## Mouse blood reticulocytes: erythroid-specific Ube2h knockout versus wild type

UBE2H is the ubiquitin-conjugating (E2) enzyme that partners with the CTLH (GID) E3 ligase complex. Ube2h was deleted in erythroid cells with EpoR-Cre, and sorted blood reticulocytes were compared with those from wild-type mice. Proteins that rise in the knockout are candidates for ubiquitin-dependent removal during red cell maturation.

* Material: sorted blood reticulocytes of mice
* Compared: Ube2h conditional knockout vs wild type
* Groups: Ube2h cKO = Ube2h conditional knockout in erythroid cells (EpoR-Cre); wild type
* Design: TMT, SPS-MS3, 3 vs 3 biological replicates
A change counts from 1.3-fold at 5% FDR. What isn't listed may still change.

Of 1925 proteins tested, 130 were higher and 11 lower in “Ube2h cKO” than in “wild type”.

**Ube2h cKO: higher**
* Tns1 (Tensin-1); 7.9×, 3/3 agree, q=7e-05
* Mkln1 (Muskelin); 4.4×, 3/3 agree, q=2e-05
* Csde1 (Cold shock domain-containing protein E1); 2.8×, 3/3 agree, q=7e-05
* Snrpd3 (Small nuclear ribonucleoprotein Sm D3); 2.7×, 3/3 agree, q=7e-05
* Otud4 (OTU domain-containing protein 4); 2.6×, 3/3 agree, q=0.0001
* Pum1 (Pumilio homolog 1); 2.6×, 3/3 agree, q=0.0001
* Usp32 (Ubiquitin carboxyl-terminal hydrolase 32); 2.5×, 3/3 agree, q=0.0001
* Tjp1 (Tight junction protein 1); 2.4×, 3/3 agree, q=7e-05
* Camsap2 (Calmodulin-regulated spectrin-associated protein 2); 2.4×, 3/3 agree, q=7e-05
* Tnrc6b (Trinucleotide repeat-containing gene 6B protein); 2.4×, 3/3 agree, q=0.0003
* Atxn2l (Ataxin-2-like protein); 2.4×, 3/3 agree, q=0.0001
* Ddx6 (Probable ATP-dependent RNA helicase DDX6); 2.3×, 3/3 agree, q=0.0002
* Ubap2 (Ubiquitin-associated protein 2); 2.3×, 3/3 agree, q=0.0002
* Rpap3 (RNA polymerase II-associated protein 3); 2.2×, 3/3 agree, q=0.0002
* Cdk2 (Cyclin-dependent kinase 2); 2.1×, 3/3 agree, q=0.0005
* Gid8 (Glucose-induced degradation protein 8 homolog); 2.1×, 3/3 agree, q=0.0001
* Ppat (Amidophosphoribosyltransferase); 2.1×, 3/3 agree, q=0.0001
* Hspbp1 (Hsp70-binding protein 1); 2.1×, 3/3 agree, q=0.0002
* Gch1 (GTP cyclohydrolase 1); 2.1×, 3/3 agree, q=0.0003
* Edc3 (Enhancer of mRNA-decapping protein 3); 2.1×, 3/3 agree, q=0.0001
* Ranbp10 (Ran-binding protein 10); 2×, 3/3 agree, q=7e-05
* Fryl (FRY-like transcription coactivator); 2×, 3/3 agree, q=0.0004
* Caprin1 (Caprin-1); 2×, 3/3 agree, q=0.003
* Uap1 (UDP-N-acetylhexosamine pyrophosphorylase); 2×, 3/3 agree, q=0.0001
* Isyna1 (Inositol-3-phosphate synthase 1); 1.9×, 3/3 agree, q=0.0003
* Txlna (Alpha-taxilin); 1.9×, 3/3 agree, q=0.0001
* Eif2ak2 (Interferon-induced, double-stranded RNA-activated protein kinase); 1.9×, 3/3 agree, q=0.02
* Ankhd1 (Ankyrin repeat and KH domain-containing 1); 1.9×, 3/3 agree, q=0.0003
* Dnaja1 (DnaJ homolog subfamily A member 1); 1.9×, 3/3 agree, q=0.001
* Cdk1 (Cyclin-dependent kinase 1); 1.9×, 3/3 agree, q=0.001
* Sorbs1 (Sorbin and SH3 domain-containing protein 1); 1.9×, 3/3 agree, q=0.0002
* Gemin5 (Gem-associated protein 5); 1.9×, 3/3 agree, q=0.0001
* Wdr26 (WD repeat-containing protein 26); 1.9×, 3/3 agree, q=0.0003
* Upf1 (Regulator of nonsense transcripts 1); 1.9×, 3/3 agree, q=0.0003
* Mtmr3 (Phosphatidylinositol-3,5-bisphosphate 3-phosphatase MTMR3); 1.8×, 3/3 agree, q=0.0002
* Clip1 (CAP-Gly domain-containing linker protein 1); 1.8×, 3/3 agree, q=0.003
* Fdps (Farnesyl pyrophosphate synthase); 1.8×, 3/3 agree, q=0.0005
* Clasp2 (CLIP-associating protein 2); 1.8×, 3/3 agree, q=0.0003
* Cluh (Clustered mitochondria protein homolog); 1.8×, 3/3 agree, q=0.0004
* Syncrip (Heterogeneous nuclear ribonucleoprotein Q); 1.8×, 3/3 agree, q=8e-05
* Hnrnpr (Heterogeneous nuclear ribonucleoprotein R); 1.8×, 3/3 agree, q=0.0005
* Clasp1 (CLIP-associating protein 1); 1.7×, 3/3 agree, q=0.003
* Prrc2c (Protein PRRC2C); 1.7×, 3/3 agree, q=0.0002
* G3bp2 (Ras GTPase-activating protein-binding protein 2); 1.7×, 3/3 agree, q=0.0002
* Usp4 (Ubiquitin carboxyl-terminal hydrolase 4); 1.7×, 3/3 agree, q=0.0001
* Strn3 (Striatin-3); 1.7×, 3/3 agree, q=0.001
* Ubap2l (Ubiquitin-associated protein 2-like); 1.7×, 3/3 agree, q=0.0002
* Gart (Trifunctional purine biosynthetic protein adenosine-3); 1.7×, 3/3 agree, q=0.0001
* Strap (Serine-threonine kinase receptor-associated protein); 1.7×, 3/3 agree, q=0.0002
* Adss2 (Adenylosuccinate synthetase isozyme 2); 1.7×, 3/3 agree, q=0.0001
* Gigyf2 (GRB10-interacting GYF protein 2); 1.7×, 3/3 agree, q=0.0003
* Znf598 (E3 ubiquitin-protein ligase ZNF598); 1.7×, 3/3 agree, q=0.002
* Tfg (TFG protein); 1.7×, 3/3 agree, q=0.0005
* Pabpc1 (Polyadenylate-binding protein 1); 1.7×, 3/3 agree, q=0.001
* Fxr1 (RNA-binding protein FXR1); 1.6×, 3/3 agree, q=0.0003
* Rexo2 (Oligoribonuclease, mitochondrial); 1.6×, 3/3 agree, q=0.002
* Fxr2 (Fragile X mental retardation syndrome-related protein 2); 1.6×, 3/3 agree, q=0.002
* Camsap1 (Calmodulin-regulated spectrin-associated protein 1); 1.6×, 3/3 agree, q=0.001
* Cnot10 (CCR4-NOT transcription complex subunit 10); 1.6×, 3/3 agree, q=0.005
* Mat2a (S-adenosylmethionine synthase isoform type-2); 1.6×, 3/3 agree, q=0.0007
* Ighg2c (Immunoglobulin heavy constant gamma 2C); 1.6×, 3/3 agree, q=0.0005
* Dcp1a (mRNA-decapping enzyme 1A); 1.6×, 3/3 agree, q=0.001
* Usp10 (Ubiquitin carboxyl-terminal hydrolase 10); 1.6×, 3/3 agree, q=0.0003
* Apbb1ip (Amyloid beta A4 precursor protein-binding family B member 1-interacting protein); 1.6×, 3/3 agree, q=0.0002
* Cnot3 (CCR4-NOT transcription complex subunit 3); 1.5×, 3/3 agree, q=0.0002
* Hnrnpab (Heterogeneous nuclear ribonucleoprotein A/B); 1.5×, 3/3 agree, q=0.0009
* Gmps (GMP synthase [glutamine-hydrolyzing]); 1.5×, 3/3 agree, q=0.0003
* Top3b (DNA topoisomerase 3-beta-1); 1.5×, 3/3 agree, q=0.01
* Smap1 (Stromal membrane-associated protein 1); 1.5×, 3/3 agree, q=0.0004
* Limd1 (LIM domain-containing protein 1); 1.5×, 3/3 agree, q=0.01
* Cnot9 (CCR4-NOT transcription complex subunit 9); 1.5×, 3/3 agree, q=0.0004
* Snx9 (Sorting nexin-9); 1.5×, 3/3 agree, q=0.006
* Micall2 (MICAL-like protein 2); 1.5×, 3/3 agree, q=0.0007
* Setd3 (Actin-histidine N-methyltransferase); 1.5×, 3/3 agree, q=0.001
* Arhgef12 (Rho guanine nucleotide exchange factor 12); 1.5×, 3/3 agree, q=0.001
* Inpp5b (Type II inositol 1,4,5-trisphosphate 5-phosphatase); 1.5×, 3/3 agree, q=0.0006
* Cnot1 (CCR4-NOT transcription complex subunit 1); 1.5×, 3/3 agree, q=0.0005
* Zc3hav1 (Zinc finger CCCH-type antiviral protein 1); 1.5×, 3/3 agree, q=0.0003
* Snx27 (Sorting nexin-27); 1.5×, 3/3 agree, q=0.003
* Lsm14a (Protein LSM14 homolog A); 1.5×, 3/3 agree, q=0.001
* Ap1g1 (AP-1 complex subunit gamma-1); 1.5×, 3/3 agree, q=0.02
* Shc1 (SHC-transforming protein 1); 1.4×, 3/3 agree, q=0.001
* Prxl2a (Peroxiredoxin-like 2 activated in M-CSF stimulated monocytes); 1.4×, 3/3 agree, q=0.003
* Eef2k (Eukaryotic elongation factor 2 kinase); 1.4×, 3/3 agree, q=0.02
* Mark2 (Serine/threonine-protein kinase MARK2); 1.4×, 3/3 agree, q=0.007
* Snrpn (Small nuclear ribonucleoprotein-associated protein N); 1.4×, 3/3 agree, q=0.002
* Phactr4 (Phosphatase and actin regulator 4); 1.4×, 3/3 agree, q=0.003
* Akap13 (A-kinase anchor protein 13); 1.4×, 3/3 agree, q=0.002
* Pabpc4 (Polyadenylate-binding protein); 1.4×, 3/3 agree, q=0.01
* Map3k7 (Mitogen-activated protein kinase kinase kinase 7); 1.4×, 3/3 agree, q=0.001
* Usp15 (Ubiquitin carboxyl-terminal hydrolase 15); 1.4×, 3/3 agree, q=0.003
* Mical3 (F-actin monooxygenase); 1.4×, 3/3 agree, q=0.002
* Mark3 (Non-specific serine/threonine protein kinase); 1.4×, 3/3 agree, q=0.006
* Abcf2 (ATP-binding cassette sub-family F member 2); 1.4×, 3/3 agree, q=0.01
* Birc6 (Dual E2 ubiquitin-conjugating enzyme/E3 ubiquitin-protein ligase BIRC6); 1.4×, 3/3 agree, q=0.001
* Itsn2 (Intersectin-2); 1.4×, 3/3 agree, q=0.003
* Fmr1 (Synaptic functional regulator FMR1); 1.4×, 3/3 agree, q=0.005
* Itsn1 (Intersectin-1); 1.4×, 3/3 agree, q=0.003
* Smg5 (Nonsense-mediated mRNA decay factor SMG5); 1.4×, 3/3 agree, q=0.04
* Slc1a5 (Amino acid transporter); 1.4×, 3/3 agree, q=0.005
* Ypel5 (Protein yippee-like 5); 1.4×, 3/3 agree, q=0.003
* Ncapd2 (Condensin complex subunit 1); 1.4×, 3/3 agree, q=0.002
* Ncaph (Condensin complex subunit 2); 1.4×, 3/3 agree, q=0.003
* Arhgef7 (Rho guanine nucleotide exchange factor 7); 1.4×, 3/3 agree, q=0.005
* Fubp1 (Far upstream element-binding protein 1); 1.3×, 3/3 agree, q=0.03
* Rabl6 (Rab-like protein 6); 1.3×, 3/3 agree, q=0.03
* Iqsec1 (IQ motif and SEC7 domain-containing protein 1); 1.3×, 3/3 agree, q=0.006
* Paip1 (Polyadenylate-binding protein-interacting protein 1); 1.3×, 3/3 agree, q=0.02
* Eif4g3 (Eukaryotic translation initiation factor 4 gamma 3); 1.3×, 3/3 agree, q=0.009
* Myo18a (Unconventional myosin-XVIIIa); 1.3×, 3/3 agree, q=0.03
* Edc4 (Enhancer of mRNA-decapping protein 4); 1.3×, 3/3 agree, q=0.003
* Dnaja2 (DnaJ homolog subfamily A member 2); 1.3×, 3/3 agree, q=0.03
* Csl (Citrate synthase); 1.3×, 3/3 agree, q=0.006
* Ubxn7 (UBX domain-containing protein 7); 1.3×, 3/3 agree, q=0.04
* Naa35 (N-alpha-acetyltransferase 35, NatC auxiliary subunit); 1.3×, 3/3 agree, q=0.01
* Akap10 (A-kinase anchor protein 10, mitochondrial); 1.3×, 3/3 agree, q=0.01
* Tab1 (TGF-beta-activated kinase 1 and MAP3K7-binding protein 1); 1.3×, 3/3 agree, q=0.001
* Strn (Striatin); 1.3×, 3/3 agree, q=0.03
* Ncapg (Non-SMC condensin I complex, subunit G); 1.3×, 3/3 agree, q=0.003
* Dnajb1 (DnaJ homolog subfamily B member 1); 1.3×, 3/3 agree, q=0.003
* Arfgef1 (Brefeldin A-inhibited guanine nucleotide-exchange protein 1); 1.3×, 3/3 agree, q=0.009
* Fkbp15 (FK506-binding protein 15); 1.3×, 3/3 agree, q=0.002
* Nmt1 (Glycylpeptide N-tetradecanoyltransferase 1); 1.3×, 3/3 agree, q=0.001
* Ddx20 (Probable ATP-dependent RNA helicase DDX20); 1.3×, 3/3 agree, q=0.04
* Upf2 (Regulator of nonsense transcripts 2); 1.3×, 3/3 agree, q=0.007
* Wnk1 (Serine/threonine-protein kinase WNK1); 1.3×, 3/3 agree, q=0.003
* Bicd2 (Protein bicaudal D homolog 2); 1.3×, 3/3 agree, q=0.02
* Ripk1 (Receptor-interacting serine/threonine-protein kinase 1); 1.3×, 3/3 agree, q=0.04
* G3bp1 (Ras GTPase-activating protein-binding protein 1); 1.3×, 3/3 agree, q=0.008
* Umps (Uridine 5'-monophosphate synthase); 1.3×, 3/3 agree, q=0.02

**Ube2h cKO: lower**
* Ube2h (Ubiquitin-conjugating enzyme E2 H); 5.2×, 3/3 agree, q=0.0005
* Ide (Insulin-degrading enzyme); 2.1×, 3/3 agree, q=0.0001
* S100a13 (Protein S100-A13); 1.7×, 3/3 agree, q=0.04
* Fabp5 (Fatty acid-binding protein 5); 1.6×, 3/3 agree, q=0.01
* Ifrd2 (Interferon-related developmental regulator 2); 1.5×, 3/3 agree, q=0.003
* Calm3 (Calmodulin-3); 1.4×, 3/3 agree, q=0.01
* Txndc17 (Thioredoxin domain-containing protein 17); 1.4×, 3/3 agree, q=0.02
* Dbi (Acyl-CoA-binding protein); 1.4×, 3/3 agree, q=0.03
* Ube2b (Ubiquitin-conjugating enzyme E2 B); 1.3×, 3/3 agree, q=0.02
* Ada (Adenosine deaminase); 1.3×, 3/3 agree, q=0.02
* Pkm (Pyruvate kinase PKM); 1.3×, 3/3 agree, q=0.04

Ube2h itself is strongly reduced. Among the proteins that rise are many RNA-granule and mRNA-decay factors, including DDX6, EDC3, pumilio-1, CSDE1, TNRC6B, ataxin-2-like and caprin-1, along with tensin-1 and muskelin.